## Proteome of mouse neutrophils derived from Hoxb8 progenitors after 4 days of differentiation (control cells) (1 to 279 of 3912)

Mouse Hoxb8 progenitor cells were differentiated into neutrophils for four days by switching off the Hoxb8 transgene that keeps them dividing. These are the control cells of a study of the membrane-trafficking protein SCAMP3. Whole-cell lysates were analysed by label-free mass spectrometry.

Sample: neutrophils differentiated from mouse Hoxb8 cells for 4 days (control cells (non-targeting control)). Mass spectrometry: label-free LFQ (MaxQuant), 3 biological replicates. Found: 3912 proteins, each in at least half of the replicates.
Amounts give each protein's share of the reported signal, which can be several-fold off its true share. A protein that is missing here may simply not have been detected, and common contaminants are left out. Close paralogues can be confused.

gene	accession	description	abundance (ppm)	seen in
S100a9	P31725	Protein S100-A9	36000	3/3
S100a8	P27005	Protein S100-A8	34000	3/3
Cstdc5	Q497J0	Cystatin domain containing 5	27000	3/3
Actb	P60710	Actin, cytoplasmic 1	26000	3/3
H2bc12/H2bc4/H2bc9/…	Q8CGP1	Histone H2B type 1-K	24000	3/3
Anxa1	P10107	Annexin A1	21000	3/3
H4c1	P62806	Histone H4	17000	3/3
Hist1h2ap/Hist1h2ao/Hist1h2an/…	C0HKE9	Histone H2A type 1-P	17000	3/3
Chil3	O35744	Chitinase-like protein 3	17000	3/3
Acta1/Actc1/Acta2/…	P68134	Actin, alpha skeletal muscle	16000	3/3
H3-3a/H3-5	P84244	Histone H3.3	16000	3/3
Cstdc4	B2RV77	Cystatin domain containing 4	13000	3/3
Stfa1	P35175	Stefin-1	12000	3/3
Stfa2	P35174	Stefin-2	12000	3/3
Lyz2	P08905	Lysozyme C-2	10000	3/3
Hist2h2aa1/H2ac20	Q6GSS7	Histone H2A type 2-A	9700	3/3
H1-2	P15864	Histone H1.2	9300	3/3
H3c2	P84228	Histone H3.2	9300	3/3
Mpo	P11247	Myeloperoxidase	7800	3/3
Gapdh	P16858	Glyceraldehyde-3-phosphate dehydrogenase	7700	3/3
Arhgdib	Q61599	Rho GDP-dissociation inhibitor 2	7700	3/3
Lcp1	Q61233	Plastin-2	6800	3/3
Ngp	O08692	Neutrophilic granule protein	6700	3/3
Pfn1	P62962	Profilin-1	5700	3/3
Myh9	Q8VDD5	Myosin-9	5700	3/3
Tuba1b	P05213	Tubulin alpha-1B chain	4800	3/3
Cfl1	P18760	Cofilin-1	4600	3/3
Rac2	Q05144	Ras-related C3 botulinum toxin substrate 2	4500	3/3
Vim	P20152	Vimentin	4500	3/3
Prdx5	P99029	Peroxiredoxin-5, mitochondrial	4200	3/3
Lcn2	P11672	Neutrophil gelatinase-associated lipocalin	4200	3/3
Itgam	P05555	Integrin alpha-M	4200	3/3
Pgd	Q9DCD0	6-phosphogluconate dehydrogenase, decarboxylating	4000	3/3
Tkt	P40142	Transketolase	3800	3/3
Rps27a	P62983	Ubiquitin-ribosomal protein eS31 fusion protein	3800	3/3
Eno1	P17182	Alpha-enolase	3800	3/3
Ywhaz	P63101	14-3-3 protein zeta/delta	3500	3/3
H1-5	P43276	Histone H1.5	3500	3/3
Tubb4b	P68372	Tubulin beta-4B chain	3400	3/3
Pkm	P52480	Pyruvate kinase PKM	3400	3/3
Pgam1	Q9DBJ1	Phosphoglycerate mutase 1	3300	3/3
Csta2	Q9D8D6	2010005H15Rik protein	3300	3/3
Ppia	P17742	Peptidyl-prolyl cis-trans isomerase A	3300	3/3
Hmgb2	P30681	High mobility group protein B2	3200	3/3
Ywhae	P62259	14-3-3 protein epsilon	3100	3/3
Txn	P10639	Thioredoxin	3100	3/3
Dstn	Q9R0P5	Destrin	3100	3/3
Hspa8	P63017	Heat shock cognate 71 kDa protein	3000	3/3
Lta4h	P24527	Leukotriene A-4 hydrolase	3000	3/3
Aldoa	P05064	Fructose-bisphosphate aldolase A	2900	3/3
Cyrib	Q921M7	CYFIP-related Rac1 interactor B	2900	3/3
Tmsb4x	P20065	Thymosin beta-4	2800	3/3
Itgb2	P11835	Integrin beta-2	2700	3/3
Mdh2	P08249	Malate dehydrogenase, mitochondrial	2700	3/3
Ftl1	P29391	Ferritin light chain 1	2700	3/3
Cse1l	Q9ERK4	Exportin-2	2700	3/3
Coro1a	O89053	Coronin-1A	2600	3/3
Olfm4	Q3UZZ4	Olfactomedin-4	2600	3/3
Gpi	P06745	Glucose-6-phosphate isomerase	2600	3/3
Tubb5	P99024	Tubulin beta-5 chain	2600	3/3
Cap1	P40124	Adenylyl cyclase-associated protein 1	2500	3/3
Gsn	P13020	Gelsolin	2400	3/3
Hspd1	P63038	60 kDa heat shock protein, mitochondrial	2400	3/3
Alox5ap	P30355	Arachidonate 5-lipoxygenase-activating protein	2400	3/3
Atp5f1b	P56480	ATP synthase F(1) complex catalytic subunit beta, mitochondrial	2300	3/3
Myl6	Q60605	Myosin light polypeptide 6	2300	3/3
Serpinb1a	Q9D154	Leukocyte elastase inhibitor A	2300	3/3
Atp5f1a	Q03265	ATP synthase F(1) complex subunit alpha, mitochondrial	2300	3/3
Eef1a1	P10126	Elongation factor 1-alpha 1	2200	3/3
Pdia3	P27773	Protein disulfide-isomerase A3	2200	3/3
Actn1	Q7TPR4	Alpha-actinin-1	2200	3/3
H1-4	P43274	Histone H1.4	2100	3/3
Cotl1	Q9CQI6	Coactosin-like protein	2000	3/3
Hsp90ab1	P11499	Heat shock protein HSP 90-beta	2000	3/3
G6pdx	Q00612	Glucose-6-phosphate 1-dehydrogenase X	2000	3/3
Actbl2	Q8BFZ3	Beta-actin-like protein 2	2000	2/3
Clic1	Q9Z1Q5	Chloride intracellular channel protein 1	1900	3/3
Ptbp1	P17225	Polypyrimidine tract-binding protein 1	1900	3/3
Arf5	P84084	ADP-ribosylation factor 5	1800	3/3
Hnrnpa2b1	O88569	Heterogeneous nuclear ribonucleoproteins A2/B1	1800	3/3
Tuba4a	P68368	Tubulin alpha-4A chain	1800	3/3
Pglyrp1	O88593	Peptidoglycan recognition protein 1	1800	3/3
Plp2	Q9R1Q7	Proteolipid protein 2	1700	2/3
Washc4	Q3UMB9	WASH complex subunit 4	1700	3/3
H2az2/H2az1	Q3THW5	Histone H2A.V	1700	3/3
Aldh2	P47738	Aldehyde dehydrogenase, mitochondrial	1700	3/3
Msn	P26041	Moesin	1700	3/3
Fermt3	Q8K1B8	Fermitin family homolog 3	1600	3/3
Slc25a5	P51881	ADP/ATP translocase 2	1600	3/3
Calr	P14211	Calreticulin	1600	3/3
Pgk1	P09411	Phosphoglycerate kinase 1	1500	3/3
Hspa5	P20029	Endoplasmic reticulum chaperone BiP	1500	3/3
Arf1/Arf3	P84078	ADP-ribosylation factor 1	1500	3/3
Ptpn6	P29351	Tyrosine-protein phosphatase non-receptor type 6	1500	3/3
Tpi1	P17751	Triosephosphate isomerase	1500	3/3
Cd177	Q8R2S8	CD177 antigen	1500	3/3
Vav1	P27870	Proto-oncogene vav	1500	3/3
Arpc1b	Q9WV32	Actin-related protein 2/3 complex subunit 1B	1500	3/3
Lamp2	P17047	Lysosome-associated membrane glycoprotein 2	1500	3/3
Cox5a	P12787	Cytochrome c oxidase subunit 5A, mitochondrial	1400	3/3
Stfa3	P35173	Stefin-3	1400	3/3
Ostf1	Q62422	Osteoclast-stimulating factor 1	1400	3/3
Chd2	E9PZM4	Chromodomain-helicase-DNA-binding protein 2	1400	3/3
Abracl	Q4KML4	Costars family protein ABRACL	1400	3/3
Ywhab	Q9CQV8	14-3-3 protein beta/alpha	1400	3/3
Tagln2	Q9WVA4	Transgelin-2	1400	3/3
Rap1b	Q99JI6	Ras-related protein Rap-1b	1400	3/3
Glrx	Q9QUH0	Glutaredoxin-1	1300	3/3
Taldo1	Q93092	Transaldolase	1300	3/3
Naca	P70670	Nascent polypeptide-associated complex subunit alpha, muscle-specific form	1300	3/3
Set	Q9EQU5	Protein SET	1300	3/3
Ncf2	O70145	Neutrophil cytosol factor 2	1300	3/3
Arpc4	P59999	Actin-related protein 2/3 complex subunit 4	1300	3/3
Hnrnpf	Q9Z2X1	Heterogeneous nuclear ribonucleoprotein F	1300	3/3
Mpeg1	A1L314	Macrophage-expressed gene 1 protein	1200	3/3
Gsr	P47791	Glutathione reductase, mitochondrial	1200	3/3
Anxa3	O35639	Annexin A3	1200	3/3
Mmp9	P41245	Matrix metalloproteinase-9	1200	3/3
Myl12b/Myl9	Q3THE2	Myosin regulatory light chain 12B	1200	3/3
Gnai2	P08752	Guanine nucleotide-binding protein G(i) subunit alpha-2	1200	3/3
Chi3l1	Q61362	Chitinase-3-like protein 1	1200	3/3
Iqgap1	Q9JKF1	Ras GTPase-activating-like protein IQGAP1	1200	3/3
Hnrnpa3	Q8BG05	Heterogeneous nuclear ribonucleoprotein A3	1200	3/3
Ldha	P06151	L-lactate dehydrogenase A chain	1200	3/3
Actr3	Q99JY9	Actin-related protein 3	1100	3/3
Rpn2	Q9DBG6	Dolichyl-diphosphooligosaccharide--protein glycosyltransferase subunit 2	1100	3/3
Rab1a	P62821	Ras-related protein Rab-1A	1100	3/3
Rab6a	P35279	Ras-related protein Rab-6A	1100	3/3
Hsd11b1	P50172	11-beta-hydroxysteroid dehydrogenase 1	1100	3/3
P4hb	P09103	Protein disulfide-isomerase	1100	3/3
Camp	P51437	Cathelicidin antimicrobial peptide	1100	3/3
Cd44	P15379	CD44 antigen	1000	3/3
Hnrnpk	B2M1R6	Heterogeneous nuclear ribonucleoprotein K	1000	3/3
Sh3bgrl3	Q91VW3	SH3 domain-binding glutamic acid-rich-like protein 3	1000	3/3
Ctsg	P28293	Cathepsin G	1000	3/3
Actr2	P61161	Actin-related protein 2	1000	3/3
Hnrnpu	Q8VEK3	Heterogeneous nuclear ribonucleoprotein U	1000	3/3
Wdr1	O88342	WD repeat-containing protein 1	1000	3/3
Mtco2	P00405	Cytochrome c oxidase subunit 2	1000	3/3
Ncf1	Q09014	Neutrophil cytosol factor 1	990	3/3
Anxa2	P07356	Annexin A2	980	3/3
Gstm1	P10649	Glutathione S-transferase Mu 1	980	3/3
S100a11	P50543	Protein S100-A11	950	3/3
Hsp90b1	P08113	Endoplasmin	950	3/3
Pdia6	Q922R8	Protein disulfide-isomerase A6	940	3/3
Canx	P35564	Calnexin	930	3/3
Eif5a	P63242	Eukaryotic translation initiation factor 5A-1	930	3/3
Rplp2	P99027	Large ribosomal subunit protein P2	930	3/3
Capza1	P47753	F-actin-capping protein subunit alpha-1	930	3/3
Calm3/Calm2/Calm1	P0DP28	Calmodulin-3	930	3/3
Gdi2	Q61598	Rab GDP dissociation inhibitor beta	930	3/3
Atp5pb	Q9CQQ7	ATP synthase peripheral stalk subunit b, mitochondrial	920	3/3
Arhgdia	Q99PT1	Rho GDP-dissociation inhibitor 1	920	3/3
Vcp	Q01853	Transitional endoplasmic reticulum ATPase	920	3/3
Flna	Q8BTM8	Filamin-A	910	3/3
Ptprc	P06800	Receptor-type tyrosine-protein phosphatase C	910	3/3
Napsa	O09043	Napsin-A	900	3/3
Hsp90aa1	P07901	Heat shock protein HSP 90-alpha	880	3/3
Gnb2	P62880	Guanine nucleotide-binding protein G(I)/G(S)/G(T) subunit beta-2	870	3/3
Csta3	Q6IE28	Cystatin A family member 3	860	3/3
Lbr	Q3U9G9	Delta(14)-sterol reductase LBR	850	3/3
Fdps	Q920E5	Farnesyl pyrophosphate synthase	850	3/3
Anxa11	P97384	Annexin A11	840	3/3
Dhrs7	Q9CXR1	Dehydrogenase/reductase SDR family member 7	840	3/3
Eef2	P58252	Elongation factor 2	840	3/3
Gclm	O09172	Glutamate--cysteine ligase regulatory subunit	840	3/3
Ctsd	P18242	Cathepsin D	830	3/3
Arpc5	Q9CPW4	Actin-related protein 2/3 complex subunit 5	820	3/3
Samhd1	Q60710	Deoxynucleoside triphosphate triphosphohydrolase SAMHD1	820	3/3
Eif4a1	P60843	Eukaryotic initiation factor 4A-I	810	3/3
Cdc42	P60766	Cell division control protein 42 homolog	810	3/3
Hmgb1	P63158	High mobility group protein B1	800	3/3
Cpne2	P59108	Copine-2	800	3/3
Arpc2	Q9CVB6	Actin-related protein 2/3 complex subunit 2	790	3/3
Rab14	Q91V41	Ras-related protein Rab-14	790	3/3
Anp32b	Q9EST5	Acidic leucine-rich nuclear phosphoprotein 32 family member B	780	3/3
Cltc	Q68FD5	Clathrin heavy chain 1	780	3/3
Ptbp3	Q8BHD7	Polypyrimidine tract-binding protein 3	770	3/3
Rps10	A0A3B2W864		770	3/3
Idh1	O88844	Isocitrate dehydrogenase [NADP] cytoplasmic	770	3/3
Adpgk	Q8VDL4	ADP-dependent glucokinase	760	3/3
Vdac2	Q60930	Non-selective voltage-gated ion channel VDAC2	750	3/3
Tpm3	E9Q7Q3	Tropomyosin 3, gamma	750	3/3
Smarcc2	Q6PDG5	SWI/SNF complex subunit SMARCC2	750	3/3
Anxa5	P48036	Annexin A5	730	3/3
Hnrnpd	Q60668	Heterogeneous nuclear ribonucleoprotein D0	730	3/3
Nup85	Q8R480	Nuclear pore complex protein Nup85	730	3/3
Vdac1	Q60932	Non-selective voltage-gated ion channel VDAC1	730	3/3
Rplp1	P47955	Large ribosomal subunit protein P1	730	3/3
Rpl11	Q9CXW4	Large ribosomal subunit protein uL5	720	3/3
Thbs1	P35441	Thrombospondin-1	720	3/3
H1-1	P43275	Histone H1.1	710	3/3
Rab7a	P51150	Ras-related protein Rab-7a	710	3/3
Cd63	P41731	CD63 antigen	700	3/3
C1qbp	O35658	Complement component 1 Q subcomponent-binding protein, mitochondrial	700	3/3
Ran/Rasl2-9	P62827	GTP-binding nuclear protein Ran	690	3/3
Macroh2a1	Q9QZQ8	Core histone macro-H2A.1	690	3/3
Rpl7	P14148	Large ribosomal subunit protein uL30	690	3/3
Cct6a	P80317	T-complex protein 1 subunit zeta	680	3/3
Anxa6	F8WIT2	Annexin	680	3/3
Ywhag	P61982	14-3-3 protein gamma	680	3/3
Hnrnpab	Q99020	Heterogeneous nuclear ribonucleoprotein A/B	670	3/3
Rhog	P84096	Rho-related GTP-binding protein RhoG	670	3/3
Pygl	Q9ET01	Glycogen phosphorylase, liver form	670	3/3
Rps5	P97461	Small ribosomal subunit protein uS7	660	3/3
Fcer1g	P20491	High affinity immunoglobulin epsilon receptor subunit gamma	660	3/3
S100a6	P14069	Protein S100-A6	660	3/3
Tln1	P26039	Talin-1	650	3/3
Rpl27a	P14115	Large ribosomal subunit protein uL15	650	3/3
Trmt112	Q9DCG9	Multifunctional methyltransferase subunit TRM112-like protein	650	3/3
Pde2a	Q922S4	cGMP-dependent 3',5'-cyclic phosphodiesterase	650	3/3
Rps13	P62301	Small ribosomal subunit protein uS15	650	3/3
Rab11b/Rab11a	P46638	Ras-related protein Rab-11B	650	3/3
Cnn2	Q08093	Calponin-2	640	3/3
Ahsa1	Q8BK64	Activator of 90 kDa heat shock protein ATPase homolog 1	640	3/3
Capzb	A2AMW0	F-actin-capping protein subunit beta	640	3/3
Ddost	O54734	Dolichyl-diphosphooligosaccharide--protein glycosyltransferase 48 kDa subunit	630	3/3
Cs	Q9CZU6	Citrate synthase, mitochondrial	620	3/3
Vcl	Q64727	Vinculin	620	3/3
Anp32a	O35381	Acidic leucine-rich nuclear phosphoprotein 32 family member A	620	3/3
Sod1	P08228	Superoxide dismutase [Cu-Zn]	620	3/3
Dbi	P31786	Acyl-CoA-binding protein	620	3/3
Padi4	Q9Z183	Protein-arginine deiminase type-4	620	3/3
Ncf4	P97369	Neutrophil cytosol factor 4	610	3/3
Banf1	O54962	Barrier-to-autointegration factor	610	3/3
Cybb	Q61093	NADPH oxidase 2	610	3/3
Pabpc1	P29341	Polyadenylate-binding protein 1	610	3/3
Ywhaq	P68254	14-3-3 protein theta	610	3/3
Slc2a3	P32037	Solute carrier family 2, facilitated glucose transporter member 3	610	3/3
Rtn3	Q9ES97	Reticulon-3	600	3/3
Lamp1	P11438	Lysosome-associated membrane glycoprotein 1	600	3/3
Rps8	P62242	Small ribosomal subunit protein eS8	600	3/3
Pnp	P23492	Purine nucleoside phosphorylase	590	3/3
Ywhah	P68510	14-3-3 protein eta	590	3/3
Tmed9	Q99KF1	Transmembrane emp24 domain-containing protein 9	580	3/3
Atp6v1a	P50516	V-type proton ATPase catalytic subunit A	580	3/3
Ube2l3	P68037	Ubiquitin-conjugating enzyme E2 L3	580	3/3
Rps7	P62082	Small ribosomal subunit protein eS7	570	3/3
Gmfg	Q9ERL7	Glia maturation factor gamma	570	3/3
Siglec5	Q920G3	Sialic acid-binding Ig-like lectin 5	570	3/3
Rpn1	Q91YQ5	Dolichyl-diphosphooligosaccharide--protein glycosyltransferase subunit 1	560	3/3
C3	P01027	Complement C3	560	3/3
Fth1	P09528	Ferritin heavy chain	560	3/3
Rps25	P62852	Small ribosomal subunit protein eS25	550	3/3
Cct2	P80314	T-complex protein 1 subunit beta	550	3/3
Ada	P03958	Adenosine deaminase	550	3/3
Npm1	Q61937	Nucleophosmin	550	3/3
H2ax	P27661	Histone H2AX	550	2/3
Rnh1	Q91VI7	Ribonuclease inhibitor	540	3/3
Hnrnpm	Q9D0E1	Heterogeneous nuclear ribonucleoprotein M	540	3/3
Atp5po	Q9DB20	ATP synthase peripheral stalk subunit OSCP, mitochondrial	540	3/3
Skap2	Q3UND0	Src kinase-associated phosphoprotein 2	540	3/3
Rab10	P61027	Ras-related protein Rab-10	540	3/3
Prtn3	Q61096	Myeloblastin	530	3/3
Atp6v1h	Q8BVE3	V-type proton ATPase subunit H	530	3/3
Prdx6	O08709	Peroxiredoxin-6	530	3/3
Sun2	Q8BJS4	SUN domain-containing protein 2	520	3/3
Atp5f1d	Q9D3D9	ATP synthase F(1) complex subunit delta, mitochondrial	520	3/3
Rps26	P62855	Small ribosomal subunit protein eS26	520	3/3
Morc3	F7BJB9	MORC family CW-type zinc finger protein 3	520	3/3
Grb2	Q60631	Growth factor receptor-bound protein 2	520	3/3
Hspe1	Q64433	10 kDa heat shock protein, mitochondrial	520	3/3
Ppp2r1a	Q76MZ3	Serine/threonine-protein phosphatase 2A 65 kDa regulatory subunit A alpha isoform	510	3/3
Rhoa/Rhoc	Q9QUI0	Transforming protein RhoA	510	3/3
Cyba	Q61462	Cytochrome b-245 light chain	510	3/3
Ptges3	Q9R0Q7	Prostaglandin E synthase 3	510	3/3
Vasp	P70460	Vasodilator-stimulated phosphoprotein	510	3/3
Cyb5b	Q9CQX2	Cytochrome b5 type B	510	3/3
Arpc3	Q9JM76	Actin-related protein 2/3 complex subunit 3	510	3/3
Ncl	P09405	Nucleolin	500	3/3
Pcbp1	P60335	Poly(rC)-binding protein 1	500	3/3
Mmp8	O70138	Neutrophil collagenase	500	3/3
Gm2a	Q60648	Ganglioside GM2 activator	500	3/3
Fpr2	O88536	Formyl peptide receptor 2	500	3/3
Rnpep	Q8VCT3	Aminopeptidase B	500	3/3
Atp5pd	Q9DCX2	ATP synthase peripheral stalk subunit d, mitochondrial	500	3/3
Ethe1	Q9DCM0	Persulfide dioxygenase ETHE1, mitochondrial	490	3/3
Atp6v0d1	P51863	V-type proton ATPase subunit d 1	480	3/3
Ola1	Q9CZ30	Obg-like ATPase 1	480	3/3

The calprotectin subunits S100A8 and S100A9 lead the list. Close behind are cystatin-domain proteins and stefins, along with granule proteins such as chitinase-like protein 3, lysozyme, neutrophilic granule protein, lipocalin-2 and myeloperoxidase. The integrin CD11b (Itgam) is also abundant, which fits a mature myeloid cell.